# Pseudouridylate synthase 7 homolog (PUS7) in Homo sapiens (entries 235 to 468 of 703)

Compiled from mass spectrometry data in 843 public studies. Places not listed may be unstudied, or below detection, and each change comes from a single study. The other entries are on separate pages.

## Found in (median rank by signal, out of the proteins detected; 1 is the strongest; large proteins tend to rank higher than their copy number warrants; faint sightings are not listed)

MOLM-13 cells [rank 2000 of 5800 (3 studies, 1900 to 2100)]
SK-MEL-239 cells [rank 1800 of 4700 (1 study)]
iPSC-derived neuronal cells [rank 2300 of 7600 (1 study)]
brain microvascular endothelial cells [rank 1800 of 4900 (5 studies, 1500 to 2100)]
OCI-AML2 cells [rank 1900 of 5200 (2 studies, 1700 to 2100)]
EGI-1 cells [rank 2000 of 5800 (1 study)]
LX-2 cells [rank 2200 of 7300 (2 studies, 1800 to 2600)]
KG-1a cells [rank 2000 of 6000 (1 study)]
HEL92.1.7 cells [rank 2000 of 5800 (1 study)]
A431 cells [rank 2100 of 6200 (4 studies, 1600 to 2800)]
PL-21 cells [rank 2000 of 5700 (1 study)]
HFFF-TERT fibroblasts (Homo sapiens with Human betaherpesvirus 5) [rank 2200 of 7000 (2 studies, 1500 to 3000)]
HepAD38 cells [rank 1800 of 4400 (1 study)]
THP-1 macrophages [rank 2100 of 5900 (2 studies, 1100 to 3100)]
bone marrow mesenchymal progenitor cells [rank 1600 of 3500 (1 study)]
Caco-2 cells (Homo sapiens with Severe acute respiratory syndrome coronavirus 2) [rank 1900 of 5100 (4 studies, 1700 to 2900)]
intrahepatic cholangiocarcinoma cell lines [rank 1400 of 2700 (1 study)]
pancreatic cancer cells [rank 2200 of 6300 (3 studies, 2100 to 2400)]
KM12 cells [rank 2000 of 5500 (2 studies, 1000 to 3100)]
Panc 10.05 cells [rank 2000 of 5500 (1 study)]
PC-3 cells [rank 2300 of 6600 (8 studies, middle half 2100 to 3100)]
pluripotent stem cells [rank 2100 of 5600 (1 study)]
HPAC cells [rank 1800 of 4300 (2 studies, 1500 to 2200)]
endothelial colony forming cells [rank 2500 of 8300 (1 study)]
Hs 578T cells [rank 2100 of 5600 (2 studies, 830 to 3400)]
PC-3 and PC-3M cells [rank 1400 of 2600 (1 study)]
mesenchymal stem cells [rank 2300 of 6900 (2 studies, 1700 to 3000)]
LNCaP cells [rank 2200 of 6300 (5 studies, 1700 to 2900)]
placenta barrier model [rank 2400 of 7000 (1 study)]
QBI-293 cells [rank 2400 of 7000 (1 study)]
lung adenocarcinoma cells [rank 2400 of 7100 (2 studies, 920 to 3900)]
kidney endothelial cells [rank 2600 of 8500 (1 study)]
A549 cells (Homo sapiens with Severe acute respiratory syndrome coronavirus 2) [rank 1800 of 4100 (4 studies, 1300 to 2100)]
HPDE cells [rank 1400 of 2500 (1 study)]
HFFF2 cells (Homo sapiens with Human betaherpesvirus 5) [rank 2300 of 6800 (1 study)]
MDA-MB-231 cells [rank 2100 of 5700 (23 studies, middle half 1500 to 2700)]
UPMD2 cells [rank 1600 of 3200 (1 study)]
UPMM3 cells [rank 1600 of 3200 (1 study)]
brain endothelial cells [rank 2600 of 8500 (1 study)]
NCI-H23 cells [rank 2100 of 5400 (2 studies, 1500 to 2700)]
mammary epithelial and breast cancer cell lines [rank 1900 of 4300 (1 study)]
SW1990 cells [rank 2400 of 7000 (1 study)]
colon cancer cells [rank 2300 of 6100 (1 study)]
iPSC-derived midbrain progenitor cells [rank 2400 of 6700 (1 study)]
hTERT RPE-1 cells [rank 2400 of 7100 (3 studies, 2000 to 3800)]
diffuse intrinsic pontine glioma cells [rank 1500 of 2600 (1 study)]
prostate cancer organoids [rank 2500 of 7100 (1 study)]
AC16 cells [rank 2400 of 6500 (2 studies, 1900 to 2800)]
colon organoids [rank 2200 of 5400 (2 studies, 1700 to 2600)]
LS1034 cells [rank 2600 of 7900 (1 study)]
NCI-H660 cells [rank 2900 of 9500 (1 study)]
NCI-H292 cells [rank 2300 of 6000 (1 study)]
HUVEC [rank 2400 of 6500 (5 studies, 2300 to 2800)]
pancreatic cancer cell lines [rank 1700 of 3500 (1 study)]
ML-2 cells [rank 2300 of 5800 (1 study)]
NCI-H1975 cells [rank 2200 of 5500 (2 studies, 1800 to 2600)]
HK-2 cells (Homo sapiens with Severe acute respiratory syndrome coronavirus 2) [rank 1900 of 4300 (1 study)]
Huh-7 Lunet cells [rank 1500 of 2700 (1 study)]
medulloblastoma tumor [rank 2700 of 8300 (1 study)]
LS174T cells [rank 2100 of 4700 (2 studies, 1400 to 2700)]
GAMG cells [rank 2500 of 7000 (2 studies, 1500 to 3500)]
glioma stem cells [rank 2800 of 8500 (2 studies, 2100 to 3500)]
patient-derived tumoroids [rank 2500 of 6600 (1 study)]
MM6 cells [rank 2300 of 5900 (1 study)]
breast [rank 2000 of 4200 (2 studies, 1400 to 2600)]
glioblastoma cells [rank 2500 of 6800 (4 studies, 1500 to 4600)]
MM.1S cells [rank 2300 of 5600 (8 studies, middle half 1500 to 3000)]
aortic endothelial cells [rank 2800 of 8600 (1 study)]
medulloblastoma [rank 2700 of 7700 (2 studies)]
SU-DIPGXIII cells [rank 1600 of 2600 (1 study)]
SEM cells [rank 2800 of 8100 (1 study)]
choroid plexus organoids [rank 2400 of 6300 (1 study)]
Mast97 cells [rank 2900 of 8700 (1 study)]
lung endothelial cells [rank 2800 of 8500 (1 study)]
MKL-1 cells (Homo sapiens with Merkel cell polyomavirus) [rank 1900 of 3900 (1 study)]
143B cells [rank 2100 of 4500 (1 study)]
CHLA-266 cells [rank 1600 of 2700 (1 study)]
Caco-2 cells [rank 2300 of 5700 (4 studies, 1700 to 2900)]
HEK293A cells [rank 2000 of 4400 (1 study)]
SET-2 cells [rank 2400 of 5900 (1 study)]
liver endothelial cells [rank 2800 of 8400 (1 study)]
iPSC-derived myoblasts [rank 2300 of 5700 (1 study)]
lung [rank 2900 of 8800 (3 studies, 2300 to 4900)]
induced neurons [rank 2600 of 6700 (4 studies, 1900 to 4000)]
IMR-90 cells [rank 2700 of 7500 (1 study)]
SK-OV-3 cells [rank 2200 of 4900 (2 studies, 2100 to 2300)]
HFFF-TERT fibroblasts (Homo sapiens with human cytomegalovirus) [rank 2400 of 5800 (1 study)]
DKFZ-BT40 cells [rank 2400 of 5600 (1 study)]
pelvis bone marrow [rank 2300 of 5500 (1 study)]
BJ-5ta cells [rank 2500 of 6400 (1 study)]
Calu-3 cells (Homo sapiens with Severe acute respiratory syndrome coronavirus 2) [rank 2700 of 7400 (3 studies, 1300 to 2700)]
Expi293F cells [rank 1800 of 3400 (1 study)]
HCT-15 cells [rank 2400 of 5900 (2 studies, 2100 to 2800)]
SD-1 cells [rank 2400 of 5700 (1 study)]
fibroblasts (Homo sapiens with human cytomegalovirus) [rank 2600 of 6600 (1 study)]
transplanted colon organoids [rank 2200 of 4700 (1 study)]
SF188 cells [rank 1700 of 2800 (1 study)]
Panc-1 cells [rank 2600 of 6600 (5 studies, 1500 to 3200)]
AML cells [rank 2500 of 6000 (3 studies, 990 to 4000)]
LNCaP AI cells [rank 2600 of 6700 (1 study)]
D283 Med cells [rank 3100 of 9600 (1 study)]
acute myeloid leukemia cells [rank 2100 of 4300 (1 study)]
BT40 cells [rank 2200 of 4600 (1 study)]
MKN cells [rank 1500 of 2200 (1 study)]
U251 cells [rank 2400 of 5400 (3 studies, 1500 to 2400)]
LN-229 cells [rank 1700 of 2900 (1 study)]
endothelial cells [rank 2100 of 4300 (1 study)]
VM-Cub-1 cells [rank 1600 of 2400 (1 study)]
SW48 cells [rank 1900 of 3400 (1 study)]
MFM223 and MDA-MB-231 cells [rank 2700 of 6900 (1 study)]
colorectal tumor [rank 2600 of 6100 (3 studies, 2100 to 3600)]
differentiated neural progenitor cells [rank 2500 of 5900 (1 study)]
ovarian tumor [rank 2800 of 7300 (3 studies, 2500 to 3000)]
MDA-MB-415 cells [rank 2100 of 4000 (1 study)]
HMy2.C1R cells [rank 2900 of 7700 (1 study)]
N/TERT keratinocytes [rank 2200 of 4700 (1 study)]
NIH:OVCAR-3 cells [rank 2300 of 4900 (1 study)]
Calu-3 cells [rank 2900 of 7400 (2 studies, 2700 to 3000)]
MEG-01 cells [rank 2800 of 7300 (2 studies, 1700 to 4000)]
Huh7 xenograft tumor (Homo sapiens with Mus musculus) [rank 2200 of 4400 (1 study)]
AMO-1 cells [rank 2400 of 5300 (1 study)]
T cells [rank 2200 of 4400 (3 studies, 1800 to 3600)]
OCI cells [rank 1800 of 2900 (1 study)]
lentoid bodies [rank 3100 of 8700 (1 study)]
JHOC-5 cells [rank 2800 of 6900 (2 studies, 1700 to 3900)]
SeAx cells [rank 2000 of 3500 (1 study)]
HT-1080 cells [rank 2400 of 5000 (5 studies, 2200 to 2900)]
fibroblasts [rank 2800 of 6800 (5 studies, 1500 to 3500)]
NLF cells [rank 2000 of 3600 (1 study)]
HFF-1 cells (Homo sapiens with Human betaherpesvirus 5) [rank 2400 of 5100 (1 study)]
liver sinusoidal endothelial cells [rank 2800 of 6800 (1 study)]
BxPC-3 cells [rank 2000 of 3300 (3 studies, 1400 to 2000)]
WaGa cells (Homo sapiens with Merkel cell polyomavirus) [rank 2100 of 4000 (1 study)]
UPMM2 cells [rank 1900 of 3000 (1 study)]
HFFF2 cells [rank 2800 of 6700 (1 study)]
THP-1 cells [rank 2700 of 6100 (10 studies, middle half 1700 to 2800)]
A673 cells [rank 2600 of 5900 (2 studies, 1900 to 3400)]
skin tumor [rank 2800 of 6500 (1 study)]
liver metastasis [rank 2900 of 7000 (1 study)]
prostate cancer cells [rank 3200 of 8400 (2 studies, 1600 to 4700)]
SQ20B cells [rank 2000 of 3200 (1 study)]
BT-20 cells [rank 2700 of 6000 (2 studies, 2100 to 3300)]
SK-N-SH cells [rank 2000 of 3300 (1 study)]
DKFZ-BT66 cells [rank 2600 of 5700 (1 study)]
Mono-Mac-6 cells [rank 2700 of 6000 (1 study)]
NCI-H1650 cells [rank 2000 of 3300 (1 study)]
MAST109 cells [rank 3300 of 8700 (1 study)]
hematopoietic stem cells [rank 2100 of 3500 (1 study)]
ALL-SIL cells [rank 2000 of 3300 (1 study)]
WPMY-1 cells [rank 2000 of 3100 (1 study)]
BLM cells [rank 3100 of 7700 (1 study)]
synovial membrane [rank 3000 of 7000 (1 study)]
2-cell embryo [rank 2800 of 6100 (1 study)]
OVCAR-3 cells [rank 3300 of 8700 (2 studies, 2400 to 4200)]
EA.hy926 cells [rank 3200 of 7900 (2 studies, 2900 to 3400)]
H1944 cells [rank 1800 of 2700 (1 study)]
JSQ-3 cells [rank 2000 of 3300 (1 study)]
RPTEC/TERT1 cells [rank 2300 of 4000 (1 study)]
MCF7-TR cells [rank 2000 of 3100 (1 study)]
synovial fibroblasts [rank 2800 of 6000 (1 study)]
H4 cells [rank 2600 of 5100 (1 study)]
melanoma [rank 3100 of 7400 (2 studies, 1200 to 5000)]
skin [rank 2600 of 5000 (2 studies, 2200 to 2900)]
Burkitt lymphoma tumor [rank 2500 of 4900 (1 study)]
H1975 cells [rank 2000 of 3000 (1 study)]
RCC4 cells [rank 2900 of 6300 (1 study)]
MelJuSo cells [rank 2600 of 5000 (2 studies, 2100 to 3000)]
brainstem organoids [rank 2000 of 3000 (1 study)]
SK-N-SH cells (Homo sapiens with Japanese encephalitis virus) [rank 2100 of 3200 (1 study)]
dermal lymphatic endothelial cells [rank 2500 of 4600 (1 study)]
internal thoracic artery endothelial cells [rank 2000 of 3000 (1 study)]
THP-1 cells (Homo sapiens with Semliki Forest virus) [rank 2600 of 4900 (1 study)]
TT cells [rank 3300 of 8100 (1 study)]
HFF-1 cells [rank 3100 of 7200 (2 studies, 2400 to 3800)]
SK-N-SH cells (Homo sapiens with West Nile virus) [rank 2100 of 3200 (1 study)]
mobilized peripheral blood CD34+ cells [rank 3400 of 8300 (1 study)]
OMM2.3 cells [rank 2100 of 3300 (1 study)]
iPSC-derived neurons [rank 3200 of 7400 (4 studies, 1400 to 4600)]
leukemic stem/progenitor cells [rank 3300 of 7800 (1 study)]
head and neck squamous cell carcinoma tumor [rank 3600 of 9200 (1 study)]
cardiac endothelial cells [rank 3400 of 8400 (1 study)]
SiHa cells (Homo sapiens with Human papillomavirus type 16) [rank 2400 of 3900 (1 study)]
HEL cells [rank 2800 of 5500 (1 study)]
NCI-H2030 cells [rank 2900 of 5600 (2 studies, 2600 to 3100)]
VL-17A cells [rank 3000 of 6100 (1 study)]
P12-ICHIKAWA cells [rank 2200 of 3300 (1 study)]
RH36 cells [rank 2500 of 4300 (1 study)]
peripheral blood leukocytes [rank 2500 of 4100 (1 study)]
keratinocytes [rank 2500 of 4200 (4 studies, 1900 to 2900)]
SNU-387 cells [rank 3100 of 6300 (2 studies, 3000 to 3200)]
colon [rank 2900 of 5600 (2 studies, 1700 to 4100)]
NCI-H838 cells [rank 2200 of 3100 (1 study)]
OMM2.5 cells [rank 2300 of 3400 (1 study)]
HPNE cells [rank 2800 of 4900 (1 study)]
QH cells [rank 2300 of 3500 (1 study)]
iPSC-derived neural cells [rank 3600 of 8300 (1 study)]
kidney tubular epithelial cells [rank 3800 of 9200 (1 study)]
luminal progenitor cells [rank 3000 of 5800 (1 study)]
cancer-associated fibroblasts [rank 3300 of 6700 (2 studies, 1700 to 4800)]
hepatic progenitor cells [rank 2300 of 3400 (1 study)]
nasal mucosa [rank 2500 of 4000 (1 study)]
blood outgrowth endothelial cells [rank 3700 of 8300 (1 study)]
HMEC-1 cells [rank 2300 of 3300 (1 study)]
PEER cells [rank 2300 of 3400 (1 study)]
SK-MEL-147 cells [rank 3600 of 8000 (1 study)]
coronary artery endothelial cells [rank 2800 of 4800 (2 studies, 2300 to 3300)]
CCRF-CEM cells [rank 2500 of 3600 (1 study)]
MRC-5 cells [rank 2400 of 3500 (1 study)]
cerebral organoids [rank 3400 of 6800 (5 studies, 2300 to 4600)]
SK-HEP-1 cells [rank 2500 of 3600 (1 study)]
lung microvascular endothelial cells [rank 2800 of 4600 (1 study)]
liver [rank 2900 of 4700 (3 studies, 1900 to 3900)]
HBEC3-KT cells [rank 2800 of 4600 (1 study)]
aortic smooth muscle cells [rank 3000 of 5300 (1 study)]
OVCAR-8 cells [rank 3300 of 6300 (2 studies, 2700 to 3900)]
patient-derived glioblastoma cells [rank 2700 of 4100 (1 study)]
OV231 cells [rank 3600 of 7200 (1 study)]
CD34+ bone marrow cells [rank 2700 of 4100 (1 study)]
breast tumor [rank 2900 of 4700 (4 studies, 1900 to 4300)]
OKF6/TERT1 cells [rank 2700 of 4100 (1 study)]
peripheral blood leukemia cells [rank 3200 of 5600 (3 studies, 2900 to 3500)]
rectal cancer [rank 2700 of 4000 (1 study)]
HCC1937 cells [rank 2700 of 4100 (1 study)]
SK-MEL-2 cells [rank 3500 of 6600 (1 study)]
NBL-S cells [rank 2700 of 3900 (1 study)]
skin fibroblasts [rank 3500 of 6500 (2 studies, 1200 to 5800)]
articular chondrocytes [rank 3700 of 7200 (1 study)]
bone marrow plasma cells [rank 3300 of 5900 (1 study)]
testis [rank 3300 of 5700 (1 study)]
telencephalic organoids [rank 3400 of 5900 (1 study)]
CaOV3 cells [rank 3100 of 5000 (1 study)]
limbal epithelial stem cells [rank 2800 of 4100 (1 study)]
Ewing sarcoma cells [rank 3800 of 7300 (1 study)]
KGN cells [rank 2800 of 4100 (1 study)]